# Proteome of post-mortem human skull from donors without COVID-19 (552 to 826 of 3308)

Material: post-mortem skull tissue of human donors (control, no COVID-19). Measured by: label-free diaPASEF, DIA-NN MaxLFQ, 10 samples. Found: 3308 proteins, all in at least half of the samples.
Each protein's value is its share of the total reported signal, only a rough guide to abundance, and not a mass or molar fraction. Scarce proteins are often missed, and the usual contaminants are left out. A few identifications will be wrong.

* Flotillin-2 (FLOT2) — 200 ppm
* Ras-related protein Rab-10 (RAB10) — 200 ppm
* Cytochrome b-c1 complex subunit 1, mitochondrial (UQCRC1) — 200 ppm
* Glutamate dehydrogenase 1, mitochondrial (GLUD1) — 190 ppm
* Proteasome subunit alpha type-5 (PSMA5) — 190 ppm
* MICOS complex subunit MIC60 (IMMT) — 190 ppm
* Apolipoprotein M (APOM) — 190 ppm, found in 9 of 10
* RNA-binding protein 39 (RBM39) — 190 ppm
* Hexokinase-1 (HK1) — 190 ppm
* Protein disulfide-isomerase A4 (PDIA4) — 190 ppm, found in 9 of 10
* Ribose-phosphate pyrophosphokinase 1 (PRPS1) — 190 ppm
* Protein CutA (CUTA) — 190 ppm
* Proteasome subunit alpha type-1 (PSMA1) — 190 ppm
* Growth arrest-specific protein 6 (GAS6) — 190 ppm
* Protein NipSnap homolog 3A (NIPSNAP3A) — 190 ppm
* Complement factor B (CFB) — 190 ppm
* ATP-dependent RNA helicase DHX15 (DHX15) — 190 ppm
* Synaptosomal-associated protein 23 (SNAP23) — 190 ppm
* N(4)-(beta-N-acetylglucosaminyl)-L-asparaginase (AGA) — 190 ppm, found in 9 of 10
* Cathepsin B (CTSB) — 190 ppm
* Tubulin beta chain (TUBB) — 190 ppm
* Adenosine kinase (ADK) — 190 ppm
* Beta-hexosaminidase subunit alpha (HEXA) — 190 ppm
* Protein-glutamine gamma-glutamyltransferase 2 (TGM2) — 190 ppm
* X-ray repair cross-complementing protein 5 (XRCC5) — 190 ppm
* Small ribosomal subunit protein uS13 (RPS18) — 190 ppm
* Dynein light chain 1, cytoplasmic (DYNLL1/DYNLL2) — 190 ppm
* Choline transporter-like protein 2 (SLC44A2) — 190 ppm
* Pterin-4-alpha-carbinolamine dehydratase (PCBD1) — 190 ppm
* Cytoplasmic dynein 1 heavy chain 1 (DYNC1H1) — 190 ppm
* Aspartate aminotransferase, mitochondrial (GOT2) — 190 ppm
* Myeloid-associated differentiation marker (MYADM) — 190 ppm
* Trafficking protein particle complex subunit 3 (TRAPPC3) — 190 ppm
* Pyruvate kinase PKLR (PKLR) — 190 ppm
* Sulfotransferase 1A1 (SULT1A1) — 190 ppm
* Tripeptidyl-peptidase 1 (TPP1) — 180 ppm
* Haptoglobin-related protein (HPR) — 180 ppm, found in 9 of 10
* Small ribosomal subunit protein uS5 (RPS2) — 180 ppm
* Mannosyl-oligosaccharide 1,2-alpha-mannosidase IC (MAN1C1) — 180 ppm
* Cytoplasmic aconitate hydratase (ACO1) — 180 ppm
* Vesicle-fusing ATPase (NSF) — 180 ppm
* Pregnancy zone protein (PZP) — 180 ppm, found in 9 of 10
* 3-mercaptopyruvate sulfurtransferase (MPST) — 180 ppm
* Copper chaperone for superoxide dismutase (CCS) — 180 ppm
* KH domain-containing RNA-binding protein QKI (QKI) — 180 ppm, found in 9 of 10
* Aggrecan core protein (ACAN) — 180 ppm
* Tissue-type plasminogen activator (PLAT) — 180 ppm
* U6 snRNA-associated Sm-like protein LSm6 (LSM6) — 180 ppm
* Complement component C6 (C6) — 180 ppm
* 26S proteasome non-ATPase regulatory subunit 2 (PSMD2) — 180 ppm
* Dolichyl-diphosphooligosaccharide--protein glycosyltransferase subunit DAD1 (DAD1) — 180 ppm, found in 8 of 10
* Hydrocephalus-inducing protein homolog (HYDIN) — 180 ppm
* Fermitin family homolog 3 (FERMT3) — 180 ppm
* NADH dehydrogenase [ubiquinone] 1 alpha subcomplex subunit 13 (NDUFA13) — 180 ppm
* Actin-related protein 2/3 complex subunit 5 (ARPC5) — 180 ppm
* Fibromodulin (FMOD) — 180 ppm
* Insulin-like growth factor-binding protein 5 (IGFBP5) — 180 ppm
* Tubulin beta-2A chain (TUBB2A) — 180 ppm
* Protein PML (PML) — 180 ppm
* Phospholipase A2, membrane associated (PLA2G2A) — 180 ppm
* Transmembrane protein 43 (TMEM43) — 180 ppm
* Small ribosomal subunit protein eS7 (RPS7) — 170 ppm
* Nicotinamide phosphoribosyltransferase (NAMPT) — 170 ppm
* Rab-like protein 3 (RABL3) — 170 ppm, found in 6 of 10
* Ubiquitin-conjugating enzyme E2 N (UBE2N) — 170 ppm
* ATP-citrate synthase (ACLY) — 170 ppm
* Eukaryotic translation initiation factor 2 subunit 3 (EIF2S3) — 170 ppm
* T-complex protein 1 subunit eta (CCT7) — 170 ppm
* Eukaryotic translation initiation factor 3 subunit G (EIF3G) — 170 ppm
* Annexin A4 (ANXA4) — 170 ppm
* U6 snRNA-associated Sm-like protein LSm1 (LSM1) — 170 ppm
* V-type proton ATPase catalytic subunit A (ATP6V1A) — 170 ppm
* Complement component C7 (C7) — 170 ppm
* Calpain-2 catalytic subunit (CAPN2) — 170 ppm
* Ras-related protein Rab-1A (RAB1A/RAB1B) — 170 ppm
* Coatomer subunit alpha (COPA) — 170 ppm
* Small ribosomal subunit protein eS8 (RPS8) — 170 ppm
* Prostaglandin-H2 D-isomerase (PTGDS) — 170 ppm
* Macrophage mannose receptor 1 (MRC1) — 170 ppm
* Ras-related protein Rab-11B (RAB11B) — 170 ppm
* C-1-tetrahydrofolate synthase, cytoplasmic (MTHFD1) — 170 ppm
* U1 small nuclear ribonucleoprotein 70 kDa (SNRNP70) — 170 ppm
* Trifunctional enzyme subunit beta, mitochondrial (HADHB) — 170 ppm
* Rho GDP-dissociation inhibitor 1 (ARHGDIA) — 170 ppm
* T-complex protein 1 subunit delta (CCT4) — 170 ppm
* Bifunctional glutamate/proline--tRNA ligase (EPRS1) — 170 ppm
* Mammalian ependymin-related protein 1 (EPDR1) — 170 ppm
* Signal transducer and activator of transcription 3 (STAT3) — 170 ppm
* Nicastrin (NCSTN) — 170 ppm
* T-complex protein 1 subunit beta (CCT2) — 170 ppm
* Fascin (FSCN1) — 170 ppm
* AMP deaminase 3 (AMPD3) — 170 ppm
* Bleomycin hydrolase (BLMH) — 170 ppm
* Small ribosomal subunit protein eS1 (RPS3A) — 170 ppm, found in 9 of 10
* WD repeat and HMG-box DNA-binding protein 1 (WDHD1) — 170 ppm
* Myeloid cell nuclear differentiation antigen (MNDA) — 170 ppm
* Ribose-phosphate pyrophosphokinase 2 (PRPS2/PRPS1) — 170 ppm
* Protein-L-isoaspartate(D-aspartate) O-methyltransferase (PCMT1) — 170 ppm
* Structural maintenance of chromosomes protein 3 (SMC3) — 170 ppm, found in 9 of 10
* 2-oxoglutarate dehydrogenase complex component E1 (OGDH) — 170 ppm
* Prohibitin-2 (PHB2) — 170 ppm
* Ras-related protein R-Ras (RRAS) — 160 ppm
* ATPase GET3 (GET3) — 160 ppm
* Hydroxyacyl-coenzyme A dehydrogenase, mitochondrial (HADH) — 160 ppm
* Elongation factor 1-delta (EEF1D) — 160 ppm
* Olfactomedin-like protein 1 (OLFML1) — 160 ppm
* Septin-7 (SEPTIN7) — 160 ppm
* Nucleoside diphosphate kinase 3 (NME3) — 160 ppm
* Emerin (EMD) — 160 ppm
* Beta-2-glycoprotein 1 (APOH) — 160 ppm
* Heterogeneous nuclear ribonucleoprotein K (HNRNPK) — 160 ppm
* Dynactin subunit 2 (DCTN2) — 160 ppm
* Transferrin receptor protein 2 (TFR2) — 160 ppm, found in 7 of 10
* Vesicle-trafficking protein SEC22b (SEC22B) — 160 ppm
* Adapter SH3BGRL (SH3BGRL) — 160 ppm
* SPARC (SPARC) — 160 ppm
* Caveolae-associated protein 1 (CAVIN1) — 160 ppm
* ATP-dependent RNA helicase DDX3X (DDX3X) — 160 ppm
* Pre-mRNA-processing-splicing factor 8 (PRPF8) — 160 ppm
* Tubulointerstitial nephritis antigen-like (TINAGL1) — 160 ppm
* Large ribosomal subunit protein eL34 (RPL34) — 160 ppm, found in 9 of 10
* Histidine--tRNA ligase, cytoplasmic (HARS1) — 160 ppm
* Collagen alpha-1(XXI) chain (COL21A1) — 160 ppm, found in 9 of 10
* DNA damage-binding protein 1 (DDB1) — 160 ppm
* 26S proteasome regulatory subunit 8 (PSMC5) — 160 ppm
* Ras-related protein Rab-14 (RAB14) — 160 ppm
* Small ribosomal subunit protein eS25 (RPS25) — 160 ppm
* Stabilin-1 (STAB1) — 160 ppm
* S-methyl-5'-thioadenosine phosphorylase (MTAP) — 160 ppm
* Ras-related protein Rab-2A (RAB2A) — 160 ppm
* Alpha-crystallin B chain (CRYAB) — 160 ppm
* Caldesmon (CALD1) — 160 ppm
* Calreticulin (CALR) — 160 ppm
* Complement C1q tumor necrosis factor-related protein 5 (C1QTNF5) — 160 ppm
* Extended synaptotagmin-1 (ESYT1) — 160 ppm
* Hemoglobin subunit gamma-1 (HBG1/HBG2) — 150 ppm
* Cell adhesion molecule CEACAM6 (CEACAM6) — 150 ppm, found in 9 of 10
* Serum amyloid A-2 protein (SAA2) — 150 ppm, found in 8 of 10
* Ubiquitin-like modifier-activating enzyme 1 (UBA1) — 150 ppm
* U2 small nuclear ribonucleoprotein A' (SNRPA1) — 150 ppm
* Creatine kinase B-type (CKB) — 150 ppm
* Sigma non-opioid intracellular receptor 1 (SIGMAR1) — 150 ppm
* AP-1 complex subunit mu-1 (AP1M1) — 150 ppm
* Quinone oxidoreductase (CRYZ) — 150 ppm
* Peptidyl-prolyl cis-trans isomerase FKBP2 (FKBP2) — 150 ppm, found in 9 of 10
* Biliverdin reductase A (BLVRA) — 150 ppm
* HLA class I histocompatibility antigen, A alpha chain (HLA-A) — 150 ppm
* Scaffold protein ILK (ILK) — 150 ppm
* Phospholysine phosphohistidine inorganic pyrophosphate phosphatase (LHPP) — 150 ppm
* Dematin (DMTN) — 150 ppm, found in 9 of 10
* T-complex protein 1 subunit theta (CCT8) — 150 ppm
* Large ribosomal subunit protein uL24 (RPL26) — 150 ppm, found in 9 of 10
* H/ACA ribonucleoprotein complex subunit DKC1 (DKC1) — 150 ppm, found in 8 of 10
* Collagen alpha-1(XXII) chain (COL22A1) — 150 ppm
* Nidogen-2 (NID2) — 150 ppm
* Programmed cell death 6-interacting protein (PDCD6IP) — 150 ppm
* Proteasome subunit alpha type-2 (PSMA2) — 150 ppm
* Thioredoxin-like protein 1 (TXNL1) — 150 ppm
* mRNA turnover protein 4 homolog (MRTO4) — 150 ppm
* Ectonucleoside triphosphate diphosphohydrolase 1 (ENTPD1) — 150 ppm
* Tetranectin (CLEC3B) — 150 ppm
* Protein mago nashi homolog (MAGOH) — 150 ppm, found in 9 of 10
* Kallistatin (SERPINA4) — 150 ppm
* Complement C4-B (C4B) — 150 ppm
* Programmed cell death protein 6 (PDCD6) — 150 ppm
* Histone H1.5 (H1-5) — 150 ppm
* Large ribosomal subunit protein uL3 (RPL3) — 150 ppm
* Matrix metalloproteinase-23 (MMP23B) — 150 ppm, found in 6 of 10
* Translocon-associated protein subunit delta (SSR4) — 150 ppm
* Peroxiredoxin-5, mitochondrial (PRDX5) — 150 ppm
* Electron transfer flavoprotein subunit beta (ETFB) — 150 ppm
* Aspartate aminotransferase, cytoplasmic (GOT1) — 150 ppm
* Ficolin-1 (FCN1) — 150 ppm, found in 9 of 10
* Perilipin-4 (PLIN4) — 150 ppm
* Immunoglobulin lambda variable 3-19 (IGLV3-19) — 150 ppm, found in 9 of 10
* Fatty acid synthase (FASN) — 150 ppm
* Osteomodulin (OMD) — 150 ppm
* Cystatin-C (CST3) — 150 ppm
* Aldehyde dehydrogenase family 3 member A2 (ALDH3A2) — 150 ppm
* 26S proteasome regulatory subunit 6A (PSMC3) — 150 ppm
* IgG receptor FcRn large subunit p51 (FCGRT) — 150 ppm
* Eukaryotic translation initiation factor 3 subunit L (EIF3L) — 140 ppm
* NMDA receptor synaptonuclear signaling and neuronal migration factor (NSMF) — 140 ppm, found in 8 of 10
* Fatty acid-binding protein, heart (FABP3) — 140 ppm, found in 9 of 10
* RNA-binding protein Raly (RALY) — 140 ppm
* Nicotinate phosphoribosyltransferase (NAPRT) — 140 ppm
* Corticosteroid-binding globulin (SERPINA6) — 140 ppm
* Ras-related protein Rab-7a (RAB7A) — 140 ppm
* Acetyl-CoA acetyltransferase, mitochondrial (ACAT1) — 140 ppm
* Immunoglobulin lambda constant 7 (IGLC7) — 140 ppm, found in 8 of 10
* COMM domain-containing protein 2 (COMMD2) — 140 ppm
* Eukaryotic translation initiation factor 3 subunit E (EIF3E) — 140 ppm
* Aspartyl/asparaginyl beta-hydroxylase (ASPH) — 140 ppm
* 26S proteasome non-ATPase regulatory subunit 7 (PSMD7) — 140 ppm
* Coactosin-like protein (COTL1) — 140 ppm
* Laminin subunit beta-2 (LAMB2) — 140 ppm
* Membrane-associated progesterone receptor component 2 (PGRMC2) — 140 ppm
* Complement component C8 alpha chain (C8A) — 140 ppm
* Dipeptidyl peptidase 3 (DPP3) — 140 ppm
* Stress-70 protein, mitochondrial (HSPA9) — 140 ppm
* Threonine--tRNA ligase 1, cytoplasmic (TARS1) — 140 ppm, found in 9 of 10
* GTP-binding nuclear protein Ran (RAN) — 140 ppm
* 26S proteasome non-ATPase regulatory subunit 3 (PSMD3) — 140 ppm
* Extracellular matrix protein 2 (ECM2) — 140 ppm
* Small ribosomal subunit protein eS10 (RPS10) — 140 ppm
* Serine/arginine-rich splicing factor 1 (SRSF1) — 140 ppm
* Rab GDP dissociation inhibitor beta (GDI2) — 140 ppm
* Myosin-10 (MYH10) — 140 ppm
* Tyrosine-protein phosphatase non-receptor type 1 (PTPN1) — 140 ppm
* (E3-independent) E2 ubiquitin-conjugating enzyme (UBE2O) — 140 ppm
* CD177 antigen (CD177) — 140 ppm, found in 7 of 10
* V-type proton ATPase subunit C 1 (ATP6V1C1) — 140 ppm
* ADP-ribosylation factor-like protein 8B (ARL8B) — 140 ppm
* Dysferlin (DYSF) — 140 ppm
* 26S proteasome non-ATPase regulatory subunit 1 (PSMD1) — 140 ppm
* Adaptin ear-binding coat-associated protein 2 (NECAP2) — 140 ppm
* Ras-related protein Rab-35 (RAB35) — 140 ppm, found in 9 of 10
* F-actin-capping protein subunit alpha-1 (CAPZA1) — 140 ppm
* Multifunctional protein CAD (CAD) — 140 ppm
* Eukaryotic translation initiation factor 3 subunit A (EIF3A) — 140 ppm
* Cation-independent mannose-6-phosphate receptor (IGF2R) — 140 ppm
* Eukaryotic initiation factor 4A-III (EIF4A3) — 140 ppm
* Sodium/calcium exchanger 3 (SLC8A3) — 140 ppm
* Exportin-2 (CSE1L) — 140 ppm
* ATP synthase F(1) complex subunit gamma, mitochondrial (ATP5F1C) — 140 ppm
* Inter-alpha-trypsin inhibitor heavy chain H3 (ITIH3) — 140 ppm
* COP9 signalosome complex subunit 1 (GPS1) — 140 ppm
* U2 snRNP-associated SURP motif-containing protein (U2SURP) — 140 ppm
* Monocyte differentiation antigen CD14 (CD14) — 130 ppm
* Ribonuclease inhibitor (RNH1) — 130 ppm
* Isocitrate dehydrogenase [NADP], mitochondrial (IDH2) — 130 ppm
* Heterogeneous nuclear ribonucleoprotein M (HNRNPM) — 130 ppm
* Quinone oxidoreductase PIG3 (TP53I3) — 130 ppm
* Serine/arginine-rich splicing factor 10 (SRSF10) — 130 ppm
* Lipopolysaccharide-binding protein (LBP) — 130 ppm
* Aminopeptidase B (RNPEP) — 130 ppm
* Pterin-4-alpha-carbinolamine dehydratase 2 (PCBD2) — 130 ppm
* Immunoglobulin heavy variable 3-64D (IGHV3-64D) — 130 ppm
* BOS complex subunit NCLN (NCLN) — 130 ppm
* Peptidyl-prolyl cis-trans isomerase FKBP1A (FKBP1A) — 130 ppm
* Calumenin (CALU) — 130 ppm
* DNA topoisomerase 2-beta (TOP2B) — 130 ppm, found in 9 of 10
* Alkaline phosphatase, tissue-nonspecific isozyme (ALPL) — 130 ppm
* Perforin-1 (PRF1) — 130 ppm
* Glutathione S-transferase P (GSTP1) — 130 ppm
* Protein THEM6 (THEM6) — 130 ppm
* Small nuclear ribonucleoprotein E (SNRPE) — 130 ppm
* Adenylate kinase isoenzyme 1 (AK1) — 130 ppm
* Coronin-1B (CORO1B) — 130 ppm
* Clathrin heavy chain 2 (CLTCL1/CLTC) — 130 ppm
* Chitinase-3-like protein 1 (CHI3L1) — 130 ppm
* Cytochrome c oxidase subunit 2 (MT-CO2) — 130 ppm
* Cytoplasmic FMR1-interacting protein 1 (CYFIP1/CYFIP2) — 130 ppm
* Extracellular matrix protein 1 (ECM1) — 130 ppm
* High mobility group protein B2 (HMGB2) — 130 ppm, found in 8 of 10
* cAMP-dependent protein kinase type II-beta regulatory subunit (PRKAR2B) — 130 ppm
* Platelet factor 4 (PF4) — 130 ppm, found in 9 of 10
* Vacuolar protein sorting-associated protein VTA1 homolog (VTA1) — 130 ppm
* Lysine--tRNA ligase (KARS1) — 130 ppm
* Rootletin (CROCC) — 130 ppm
* AMP deaminase 2 (AMPD2) — 130 ppm
* Phosphatidylethanolamine-binding protein 1 (PEBP1) — 130 ppm
* Protein 4.1 (EPB41) — 130 ppm
* Ubiquitin-conjugating enzyme E2 L3 (UBE2L3) — 130 ppm
* Large ribosomal subunit protein eL19 (RPL19) — 130 ppm, found in 9 of 10
* Neuropilin-1 (NRP1) — 130 ppm
* GDH/6PGL endoplasmic bifunctional protein (H6PD) — 130 ppm
* Glycogen phosphorylase, brain form (PYGB) — 130 ppm
* Vesicular integral-membrane protein VIP36 (LMAN2) — 130 ppm
* Putative hydrolase DDAH2 (DDAH2) — 130 ppm
* Myosin regulatory light chain 12B (MYL12B/MYL12A) — 130 ppm
* Trifunctional purine biosynthetic protein adenosine-3 (GART) — 130 ppm
* Galactokinase (GALK1) — 130 ppm
* Transformer-2 protein homolog alpha (TRA2A) — 130 ppm
* Endoplasmic reticulum-Golgi intermediate compartment protein 1 (ERGIC1) — 130 ppm